Title: RuvB-like protein 1 (RIN1), Arabidopsis thaliana [Q9FMR9]

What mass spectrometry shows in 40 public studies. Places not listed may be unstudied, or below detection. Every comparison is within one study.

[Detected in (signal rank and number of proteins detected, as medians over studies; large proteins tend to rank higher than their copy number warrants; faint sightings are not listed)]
- cell suspension culture — no. 890 of 4800 (1 study)
- cultured cells — no. 860 of 3500 (3 studies, 600 to 1400)
- seed — no. 1600 of 7800 (1 study)
- mature pollen — no. 1200 of 3700 (1 study)
- seedling — no. 2000 of 4900 (11 studies, middle half 1600 to 2400)
- shoot — no. 1900 of 4100 (4 studies, 260 to 4100)
- root — no. 2300 of 5700 (6 studies, 130 to 3600)
- leaf — no. 1900 of 3800 (2 studies, 1800 to 2000)
- dry seed — no. 1800 of 2800 (1 study)
- whole plant — no. 2400 of 4900 (3 studies, 1900 to 3100)
- rosette — no. 2400 of 4600 (2 studies, 1800 to 3000)

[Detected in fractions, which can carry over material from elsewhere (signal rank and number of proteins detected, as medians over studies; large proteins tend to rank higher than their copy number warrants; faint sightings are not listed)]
- leaf nuclei, nuclear extract — no. 120 of 1600 (1 study)
- cultured cells, clathrin-coated vesicles — no. 230 of 3400 (1 study)
- cell suspension culture, soluble fraction — no. 600 of 6000 (1 study)
- inflorescence, nuclei-enriched extract — no. 500 of 3200 (1 study)
- seed, monosomes — no. 1200 of 6300 (1 study)
- seed, polysomes — no. 1300 of 5300 (1 study)

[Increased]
- bpg2 mutant with heterozygous uS10c deletion vs wild type, in 3-day-old Arabidopsis thaliana seedlings: 1.5x (n=3)
- carbon starvation vs control with carbon, in atg7 knockout, in Arabidopsis thaliana plants: 1.6x (n=4)
- carbon starvation vs control with carbon, in atg8 nine-gene mutant, in Arabidopsis thaliana plants: 2x (n=4)

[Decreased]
- Cvi-0 vs Col-0, imbibed seeds, monosomal fraction, in seeds of Arabidopsis thaliana accession Cvi-0 vs seeds of Arabidopsis thaliana accession Col-0: 1.9x (n=3)
- carbon starvation vs control with carbon, in atg5 knockout, in Arabidopsis thaliana plants: 1.8x (n=4)

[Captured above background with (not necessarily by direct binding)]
- NRPD1-3xFLAG pull-down vs nrpd1-3 mutant without tag, in anti-FLAG pull-downs from flowers of Arabidopsis thaliana: 6.4x (n=3)
- YFP-PAD4 pull-down vs YFP alone, in GFP-trap pull-downs from rosette leaves of Arabidopsis thaliana 6 h after Pf0-1 avrRps4 infiltration: 5.5x (n=4)
- SAG101-YFP pull-down vs YFP alone, in GFP-trap pull-downs from rosette leaves of Arabidopsis thaliana 6 h after Pf0-1 avrRps4 infiltration: 2.8x (n=4)
- TRB1-GFP pull-down vs EDS1-GFP background control, in anti-GFP pull-downs from nuclei-enriched extracts of leaves of transgenic Arabidopsis thaliana plants: 2.1x (n=3)
- TRB3-GFP pull-down vs EDS1-GFP background control, in anti-GFP pull-downs from nuclei-enriched extracts of leaves of transgenic Arabidopsis thaliana plants: 2x (n=3)
- CHR4 pull-down vs YFP alone, in GFP-trap pull-downs from nuclei of Arabidopsis thaliana shoot tissue: 3.9x (n=3)